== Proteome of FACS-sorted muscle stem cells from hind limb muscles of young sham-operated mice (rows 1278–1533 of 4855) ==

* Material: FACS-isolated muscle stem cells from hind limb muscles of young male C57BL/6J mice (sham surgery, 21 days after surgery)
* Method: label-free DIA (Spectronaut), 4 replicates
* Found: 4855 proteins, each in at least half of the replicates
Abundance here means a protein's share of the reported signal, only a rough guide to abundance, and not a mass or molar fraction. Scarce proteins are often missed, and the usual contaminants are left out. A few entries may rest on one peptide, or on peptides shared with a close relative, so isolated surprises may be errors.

Lap3 (Cytosol aminopeptidase) [Q9CPY7]: 0.012%; Dync1i2 (Cytoplasmic dynein 1 intermediate chain 2) [O88487]: 0.012%; Procr (Endothelial protein C receptor) [Q64695]: 0.012%; Trip10 (Cdc42-interacting protein 4) [Q8CJ53]: 0.012%; Actn2 (Alpha-actinin-2) [Q9JI91]: 0.012%; Smarca2 (SWI/SNF-related matrix-associated actin-dependent regulator of chromatin subfamily A member 2) [Q6DIC0]: 0.012%; Galk2 (N-acetylgalactosamine kinase) [Q68FH4]: 0.012%; Ranbp3 (Ran-binding protein 3) [Q9CT10]: 0.012%; Grhpr (Glyoxylate reductase/hydroxypyruvate reductase) [Q91Z53]: 0.012%; Grb2 (Growth factor receptor-bound protein 2) [Q60631]: 0.012%; Pds5b (Sister chromatid cohesion protein PDS5 homolog B) [Q4VA53]: 0.012%; Pc (Pyruvate carboxylase, mitochondrial) [Q05920]: 0.012%; Rps27l (Small ribosomal subunit protein eS27-like) [Q6ZWY3]: 0.012%; Q8R3Y5 (Uncharacterized protein C19orf47 homolog): 0.012%; Mcfd2 (Multiple coagulation factor deficiency protein 2 homolog) [Q8K5B2]: 0.012%; Cpsf7 (Cleavage and polyadenylation specificity factor subunit 7) [Q8BTV2]: 0.012%; Cisd2 (CDGSH iron-sulfur domain-containing protein 2) [Q9CQB5]: 0.012%; Brd3 (Bromodomain-containing protein 3) [Q8K2F0]: 0.012%; Trappc3 (Trafficking protein particle complex subunit 3) [O55013]: 0.012%; Mpst (3-mercaptopyruvate sulfurtransferase) [Q99J99]: 0.012%; Ctnnb1 (Catenin beta-1) [Q02248]: 0.012%.
Copb1 (Coatomer subunit beta) [Q9JIF7]: 0.012%; Hdlbp (Vigilin) [Q8VDJ3]: 0.012%; Lin7a (Protein lin-7 homolog A) [Q8JZS0]: 0.012%; Ago1 (Protein argonaute-1) [Q8CJG1]: 0.012%; Dad1 (Dolichyl-diphosphooligosaccharide--protein glycosyltransferase subunit DAD1) [P61804]: 0.012%; Coq9 (Ubiquinone biosynthesis protein COQ9, mitochondrial) [Q8K1Z0]: 0.012%; Dnah5 (Dynein axonemal heavy chain 5) [Q8VHE6]: 0.012%; Cast (Calpastatin) [P51125]: 0.012%; Timm50 (Mitochondrial import inner membrane translocase subunit TIM50) [Q9D880]: 0.012%; Utp18 (U3 small nucleolar RNA-associated protein 18 homolog) [Q5SSI6]: 0.012%; Nup62 (Nuclear pore glycoprotein p62) [Q63850]: 0.012%; Snx18 (Sorting nexin-18) [Q91ZR2]: 0.012%; Samm50 (Sorting and assembly machinery component 50 homolog) [Q8BGH2]: 0.012%; Akr7a2 (Aflatoxin B1 aldehyde reductase member 2) [Q8CG76]: 0.012%; Pepd (Xaa-Pro dipeptidase) [Q11136]: 0.012%; Coq8a (Atypical kinase COQ8A, mitochondrial) [Q60936]: 0.012%; Hmgn3 (High mobility group nucleosome-binding domain-containing protein 3) [Q9DCB1]: 0.012%; Plbd1 (Phospholipase B-like 1) [Q8VCI0]: 0.012%; Gnb3 (Guanine nucleotide-binding protein G(I)/G(S)/G(T) subunit beta-3) [Q61011]: 0.012%; Adprs (ADP-ribosylhydrolase ARH3) [Q8CG72]: 0.012%; Sgpl1 (Sphingosine-1-phosphate lyase 1) [Q8R0X7]: 0.012%.
Cmtr1 (Cap-specific mRNA (nucleoside-2'-O-)-methyltransferase 1) [Q9DBC3]: 0.012%; Slmap (Sarcolemmal membrane-associated protein) [Q3URD3]: 0.012%; Gps1 (COP9 signalosome complex subunit 1) [Q99LD4]: 0.012%; Usp39 (Ubiquitin carboxyl-terminal hydrolase 39) [Q3TIX9]: 0.012%; Cstb (Cystatin-B) [Q62426]: 0.012%; Sgca (Alpha-sarcoglycan) [P82350]: 0.012%; Susd2 (Sushi domain-containing protein 2) [Q9DBX3]: 0.012%; Plp2 (Proteolipid protein 2) [Q9R1Q7]: 0.012%; Slc16a1 (Monocarboxylate transporter 1) [P53986]: 0.012%; Ube2m (NEDD8-conjugating enzyme Ubc12) [P61082]: 0.012%; Palm (Paralemmin-1) [Q9Z0P4]: 0.012%; Ass1 (Argininosuccinate synthase) [P16460]: 0.012%; Stat5b (Signal transducer and activator of transcription 5B) [P42232]: 0.012%; Hnrnpll (Heterogeneous nuclear ribonucleoprotein L-like) [Q921F4]: 0.012%; Ndufs7 (NADH dehydrogenase [ubiquinone] iron-sulfur protein 7, mitochondrial) [Q9DC70]: 0.012%; Ndufa9 (NADH dehydrogenase [ubiquinone] 1 alpha subcomplex subunit 9, mitochondrial) [Q9DC69]: 0.012%; Nr3c1 (Glucocorticoid receptor) [P06537]: 0.012%; Pin4 (Peptidyl-prolyl cis-trans isomerase NIMA-interacting 4) [Q9CWW6]: 0.012%; Cyfip1 (Cytoplasmic FMR1-interacting protein 1) [Q7TMB8]: 0.012%; Farsb (Phenylalanine--tRNA ligase beta subunit) [Q9WUA2]: 0.012%; Eif4b (Eukaryotic translation initiation factor 4B) [Q8BGD9]: 0.011%.
Tomm70 (Mitochondrial import receptor subunit TOM70) [Q9CZW5]: 0.011%; Gls (Glutaminase kidney isoform, mitochondrial) [D3Z7P3]: 0.011%; Arhgef2 (Rho guanine nucleotide exchange factor 2) [Q60875]: 0.011%; Tubb3 (Tubulin beta-3 chain) [Q9ERD7]: 0.011%; Tcof1 (Treacle protein) [O08784]: 0.011%; Dnm1l (Dynamin-1-like protein) [Q8K1M6]: 0.011%; Ndufs6 (NADH dehydrogenase [ubiquinone] iron-sulfur protein 6, mitochondrial) [P52503]: 0.011%; Ugp2 (UTP--glucose-1-phosphate uridylyltransferase) [Q91ZJ5]: 0.011%; Col6a2 (Collagen alpha-2(VI) chain) [Q02788]: 0.011%; Magt1 (Dolichyl-diphosphooligosaccharide--protein glycosyltransferase subunit MAGT1) [Q9CQY5]: 0.011%; Rps6ka5 (Ribosomal protein S6 kinase alpha-5) [Q8C050]: 0.011%; Isoc1 (Isochorismatase domain-containing protein 1) [Q91V64]: 0.011%; Cul5 (Cullin-5) [Q9D5V5]: 0.011%; Crkl (Crk-like protein) [P47941]: 0.011%; Ybx3 (Y-box-binding protein 3) [Q9JKB3]: 0.011%; Ggt5 (Glutathione hydrolase 5 proenzyme) [Q9Z2A9]: 0.011%; Sun1 (SUN domain-containing protein 1) [Q9D666]: 0.011%; Gsr (Glutathione reductase, mitochondrial) [P47791]: 0.011%; Sorbs3 (Vinexin) [Q9R1Z8]: 0.011%; Pdcd6ip (Programmed cell death 6-interacting protein) [Q9WU78]: 0.011%; Lamp1 (Lysosome-associated membrane glycoprotein 1) [P11438]: 0.011%.
Nmt1 (Glycylpeptide N-tetradecanoyltransferase 1) [O70310]: 0.011%; Cmpk2 (UMP-CMP kinase 2, mitochondrial) [Q3U5Q7]: 0.011%; Nampt (Nicotinamide phosphoribosyltransferase) [Q99KQ4]: 0.011%; Oxsr1 (Serine/threonine-protein kinase OSR1) [Q6P9R2]: 0.011%; Rock2 (Rho-associated protein kinase 2) [P70336]: 0.011%; Mogs (Mannosyl-oligosaccharide glucosidase) [Q80UM7]: 0.011%; Hacd3 (Very-long-chain (3R)-3-hydroxyacyl-CoA dehydratase 3) [Q8K2C9]: 0.011%; Rsl1d1 (Ribosomal L1 domain-containing protein 1) [Q8BVY0]: 0.011%; Xrcc1 (DNA repair protein XRCC1) [Q60596]: 0.011%; Thumpd1 (THUMP domain-containing protein 1) [Q99J36]: 0.011%; Nsun2 (RNA cytosine C(5)-methyltransferase NSUN2) [Q1HFZ0]: 0.011%; Cuta (Protein CutA) [Q9CQ89]: 0.011%; Rab4b (Ras-related protein Rab-4B) [Q91ZR1]: 0.011%; Cdkn1b (Cyclin-dependent kinase inhibitor 1B) [P46414]: 0.011%; Otub1 (Ubiquitin thioesterase OTUB1) [Q7TQI3]: 0.011%; Gars1 (Glycine--tRNA ligase) [Q9CZD3]: 0.011%; Aqp1 (Aquaporin-1) [Q02013]: 0.011%; Ndufs5 (NADH dehydrogenase [ubiquinone] iron-sulfur protein 5) [Q99LY9]: 0.011%; Glg1 (Golgi apparatus protein 1) [Q61543]: 0.011%; Golga4 (Golgin subfamily A member 4) [Q91VW5]: 0.011%; Prrc2c (Protein PRRC2C) [Q3TLH4]: 0.011%.
Csk (Tyrosine-protein kinase CSK) [P41241]: 0.011%; Ppa1 (Inorganic pyrophosphatase) [Q9D819]: 0.011%; Txnrd1 (Thioredoxin reductase 1, cytoplasmic) [Q9JMH6]: 0.011%; Fxr2 (RNA-binding protein FXR2) [Q9WVR4]: 0.011%; Arhgef7 (Rho guanine nucleotide exchange factor 7) [Q9ES28]: 0.011%; Ado (2-aminoethanethiol dioxygenase) [Q6PDY2]: 0.011%; Rbbp7 (Histone-binding protein RBBP7) [Q60973]: 0.011%; Thyn1 (Thymocyte nuclear protein 1) [Q91YJ3]: 0.011%; Stk24 (Serine/threonine-protein kinase 24) [Q99KH8]: 0.011%; Gmps (GMP synthase [glutamine-hydrolyzing]) [Q3THK7]: 0.011%; Pdlim7 (PDZ and LIM domain protein 7) [Q3TJD7]: 0.011%; Stag2 (Cohesin subunit SA-2) [O35638]: 0.011%; Fkbp8 (Peptidyl-prolyl cis-trans isomerase FKBP8) [O35465]: 0.011%; Dnm2 (Dynamin-2) [P39054]: 0.011%; Psmd14 (26S proteasome non-ATPase regulatory subunit 14) [O35593]: 0.011%; Psmd9 (26S proteasome non-ATPase regulatory subunit 9) [Q9CR00]: 0.011%; Ace (Angiotensin-converting enzyme) [P09470]: 0.011%; Grpel1 (GrpE protein homolog 1, mitochondrial) [Q99LP6]: 0.011%; Tmem14c (Transmembrane protein 14C) [Q9CQN6]: 0.011%; Pfn2 (Profilin-2) [Q9JJV2]: 0.011%; Nup155 (Nuclear pore complex protein Nup155) [Q99P88]: 0.011%.
Fabp3 (Fatty acid-binding protein, heart) [P11404]: 0.011%; Etf1 (Eukaryotic peptide chain release factor subunit 1) [Q8BWY3]: 0.011%; Sacm1l (Phosphatidylinositol-3-phosphatase SAC1) [Q9EP69]: 0.011%; Poglut1 (Protein O-glucosyltransferase 1) [Q8BYB9]: 0.011%; Gmfb (Glia maturation factor beta) [Q9CQI3]: 0.011%; Snw1 (SNW domain-containing protein 1) [Q9CSN1]: 0.011%; Tars1 (Threonine--tRNA ligase 1, cytoplasmic) [Q9D0R2]: 0.011%; Picalm (Phosphatidylinositol-binding clathrin assembly protein) [Q7M6Y3]: 0.011%; Eif3g (Eukaryotic translation initiation factor 3 subunit G) [Q9Z1D1]: 0.011%; Pls3 (Plastin-3) [Q99K51]: 0.011%; Psmb3 (Proteasome subunit beta type-3) [Q9R1P1]: 0.011%; Vrk1 (Serine/threonine-protein kinase VRK1) [Q80X41]: 0.011%; Nit2 (Omega-amidase NIT2) [Q9JHW2]: 0.011%; Xrcc6 (X-ray repair cross-complementing protein 6) [P23475]: 0.011%; Sars1 (Serine--tRNA ligase, cytoplasmic) [P26638]: 0.011%; Gabpa (GA-binding protein alpha chain) [Q00422]: 0.011%; Caprin1 (Caprin-1) [Q60865]: 0.011%; Ndufa5 (NADH dehydrogenase [ubiquinone] 1 alpha subcomplex subunit 5) [Q9CPP6]: 0.011%; Rab6a (Ras-related protein Rab-6A) [P35279]: 0.011%; Chkb (Choline/ethanolamine kinase) [O55229]: 0.011%; Pfkm (ATP-dependent 6-phosphofructokinase, muscle type) [P47857]: 0.011%.
Sncg (Gamma-synuclein) [Q9Z0F7]: 0.011%; Erap1 (Endoplasmic reticulum aminopeptidase 1) [Q9EQH2]: 0.011%; Prkg1 (cGMP-dependent protein kinase 1) [P0C605]: 0.011%; Cox4i2 (Cytochrome c oxidase subunit 4 isoform 2, mitochondrial) [Q91W29]: 0.011%; Nptn (Neuroplastin) [P97300]: 0.011%; Tmem182 (Transmembrane protein 182) [B2RVY9]: 0.011%; Stt3b (Dolichyl-diphosphooligosaccharide--protein glycosyltransferase subunit STT3B) [Q3TDQ1]: 0.011%; Aqr (RNA helicase aquarius) [Q8CFQ3]: 0.011%; Apool (MICOS complex subunit Mic27) [Q78IK4]: 0.011%; Ndufb2 (NADH dehydrogenase [ubiquinone] 1 beta subcomplex subunit 2, mitochondrial) [Q9CPU2]: 0.011%; Cyp2d11 (Cytochrome P450 2D11) [P24457]: 0.011%; Pfdn1 (Prefoldin subunit 1) [Q9CWM4]: 0.011%; Ssr3 (Translocon-associated protein subunit gamma) [Q9DCF9]: 0.011%; Snx12 (Sorting nexin-12) [O70493]: 0.01%; Lrrc59 (Leucine-rich repeat-containing protein 59) [Q922Q8]: 0.01%; Dync1li2 (Cytoplasmic dynein 1 light intermediate chain 2) [Q6PDL0]: 0.01%; Cd44 (CD44 antigen) [P15379]: 0.01%; Son (Protein SON) [Q9QX47]: 0.01%; Senp7 (Sentrin-specific protease 7) [Q8BUH8]: 0.01%; Bicdl2 (BICD family-like cargo adapter 2) [Q8CHW5]: 0.01%; Mta1 (Metastasis-associated protein MTA1) [Q8K4B0]: 0.01%.
Prkar2a (cAMP-dependent protein kinase type II-alpha regulatory subunit) [P12367]: 0.01%; B2m (Beta-2-microglobulin) [P01887]: 0.01%; Erh (Enhancer of rudimentary homolog) [P84089]: 0.01%; Xrcc5 (X-ray repair cross-complementing protein 5) [P27641]: 0.01%; Gng11 (Guanine nucleotide-binding protein G(I)/G(S)/G(O) subunit gamma-11) [P61953]: 0.01%; Poldip3 (Polymerase delta-interacting protein 3) [Q8BG81]: 0.01%; Stag1 (Cohesin subunit SA-1) [Q9D3E6]: 0.01%; Gabarapl1/Gabarap (Gamma-aminobutyric acid receptor-associated protein-like 1) [Q8R3R8]: 0.01%; Lrpap1 (Alpha-2-macroglobulin receptor-associated protein) [P55302]: 0.01%; Msi2 (RNA-binding protein Musashi homolog 2) [Q920Q6]: 0.01%; Psme2 (Proteasome activator complex subunit 2) [P97372]: 0.01%; Gorasp2 (Golgi reassembly-stacking protein 2) [Q99JX3]: 0.01%; Mlh1 (DNA mismatch repair protein Mlh1) [Q9JK91]: 0.01%; Atad3a (ATPase family AAA domain-containing protein 3A) [Q925I1]: 0.01%; Acyp1 (Acylphosphatase-1) [P56376]: 0.01%; Rem1 (GTP-binding protein REM 1) [O35929]: 0.01%; Ppp1r9b (Neurabin-2) [Q6R891]: 0.01%; Mfsd10 (Major facilitator superfamily domain-containing protein 10) [Q9D2V8]: 0.01%; Jsrp1 (Junctional sarcoplasmic reticulum protein 1) [Q3MI48]: 0.01%; Nhp2 (H/ACA ribonucleoprotein complex subunit 2) [Q9CRB2]: 0.01%; Ilkap (Integrin-linked kinase-associated serine/threonine phosphatase 2C) [Q8R0F6]: 0.01%.
Akr1b7 (Aldo-keto reductase family 1 member B7) [P21300]: 0.01%; Rab8a (Ras-related protein Rab-8A) [P55258]: 0.01%; Fkbp10 (Peptidyl-prolyl cis-trans isomerase FKBP10) [Q61576]: 0.01%; Palld (Palladin) [Q9ET54]: 0.01%; Gnb1 (Guanine nucleotide-binding protein G(I)/G(S)/G(T) subunit beta-1) [P62874]: 0.01%; Tmx4 (Thioredoxin-related transmembrane protein 4) [Q8C0L0]: 0.01%; Ltn1 (E3 ubiquitin-protein ligase listerin) [Q6A009]: 0.01%; Slc12a2 (Solute carrier family 12 member 2) [P55012]: 0.01%; Ap2a1 (AP-2 complex subunit alpha-1) [P17426]: 0.01%; Rad50 (DNA repair protein RAD50) [P70388]: 0.01%; Cnbp (CCHC-type zinc finger nucleic acid binding protein) [P53996]: 0.01%; Clasp1 (CLIP-associating protein 1) [Q80TV8]: 0.01%; Ppp1r14a (Protein phosphatase 1 regulatory subunit 14A) [Q91VC7]: 0.01%; Agk (Acylglycerol kinase, mitochondrial) [Q9ESW4]: 0.0099%; Wasf2 (Actin-binding protein WASF2) [Q8BH43]: 0.0099%; Cops3 (COP9 signalosome complex subunit 3) [O88543]: 0.0099%; Ppp4c (Serine/threonine-protein phosphatase 4 catalytic subunit) [P97470]: 0.0099%; Znf326 (DBIRD complex subunit ZNF326) [O88291]: 0.0099%; Ddx19a (ATP-dependent RNA helicase DDX19A) [Q61655]: 0.0099%; Abi1 (Abl interactor 1) [Q8CBW3]: 0.0099%; Tmod2 (Tropomodulin-2) [Q9JKK7]: 0.0099%.
Asah1 (Acid ceramidase) [Q9WV54]: 0.0099%; Nelfb (Negative elongation factor B) [Q8C4Y3]: 0.0098%; Smarcb1 (SWI/SNF-related matrix-associated actin-dependent regulator of chromatin subfamily B member 1) [Q9Z0H3]: 0.0098%; Cox17 (Cytochrome c oxidase copper chaperone) [P56394]: 0.0098%; Mpp1 (55 kDa erythrocyte membrane protein) [P70290]: 0.0098%; Dnajc9 (DnaJ homolog subfamily C member 9) [Q91WN1]: 0.0098%; Manf (Mesencephalic astrocyte-derived neurotrophic factor) [Q9CXI5]: 0.0098%; Capn1 (Calpain-1 catalytic subunit) [O35350]: 0.0098%; Cpt1b (Carnitine O-palmitoyltransferase 1, muscle isoform) [Q924X2]: 0.0098%; Vcam1 (Vascular cell adhesion protein 1) [P29533]: 0.0097%; Psmc6 (26S proteasome regulatory subunit 10B) [P62334]: 0.0097%; Pacsin1 (Protein kinase C and casein kinase substrate in neurons protein 1) [Q61644]: 0.0097%; Ank2 (Ankyrin-2) [Q8C8R3]: 0.0097%; Nme1 (Nucleoside diphosphate kinase A) [P15532]: 0.0097%; Abat (4-aminobutyrate aminotransferase, mitochondrial) [P61922]: 0.0097%; Ssr4 (Translocon-associated protein subunit delta) [Q62186]: 0.0097%; Cryl1 (Lambda-crystallin homolog) [Q99KP3]: 0.0097%; Pitrm1 (Presequence protease, mitochondrial) [Q8K411]: 0.0097%; Znf22 (Zinc finger protein 22) [Q9ERU3]: 0.0096%; Fundc2 (FUN14 domain-containing protein 2) [Q9D6K8]: 0.0096%; Mbp (Myelin basic protein) [P04370]: 0.0096%.
Sar1a (Small COPII coat GTPase SAR1A) [P36536]: 0.0095%; Rad21 (Double-strand-break repair protein rad21 homolog) [Q61550]: 0.0095%; Tspan8 (Tetraspanin-8) [Q8R3G9]: 0.0095%; Naxd (ATP-dependent (S)-NAD(P)H-hydrate dehydratase) [Q9CZ42]: 0.0095%; Psmd2 (26S proteasome non-ATPase regulatory subunit 2) [Q8VDM4]: 0.0095%; Acad8 (Isobutyryl-CoA dehydrogenase, mitochondrial) [Q9D7B6]: 0.0095%; Ftl1 (Ferritin light chain 1) [P29391]: 0.0095%; Tfam (Transcription factor A, mitochondrial) [P40630]: 0.0095%; Gnaq (Guanine nucleotide-binding protein G(q) subunit alpha) [P21279]: 0.0095%; Clint1 (Clathrin interactor 1) [Q99KN9]: 0.0095%; Prkar2b (cAMP-dependent protein kinase type II-beta regulatory subunit) [P31324]: 0.0095%; Chpt1 (Cholinephosphotransferase 1) [Q8C025]: 0.0095%; Rrp9 (U3 small nucleolar RNA-interacting protein 2) [Q91WM3]: 0.0095%; Nploc4 (Nuclear protein localization protein 4 homolog) [P60670]: 0.0095%; Lancl1 (Glutathione S-transferase LANCL1) [O89112]: 0.0095%; Ncbp1 (Nuclear cap-binding protein subunit 1) [Q3UYV9]: 0.0094%; Slc44a2 (Choline transporter-like protein 2) [Q8BY89]: 0.0094%; Snx2 (Sorting nexin-2) [Q9CWK8]: 0.0094%; Mrto4 (mRNA turnover protein 4 homolog) [Q9D0I8]: 0.0094%; Eif3f (Eukaryotic translation initiation factor 3 subunit F) [Q9DCH4]: 0.0094%; Aida (Axin interactor, dorsalization-associated protein) [Q8C4Q6]: 0.0094%.
Pdcd5 (Programmed cell death protein 5) [P56812]: 0.0094%; Zcchc8 (Zinc finger CCHC domain-containing protein 8) [Q9CYA6]: 0.0094%; Pspc1 (Paraspeckle component 1) [Q8R326]: 0.0094%; Timm9 (Mitochondrial import inner membrane translocase subunit Tim9) [Q9WV98]: 0.0094%.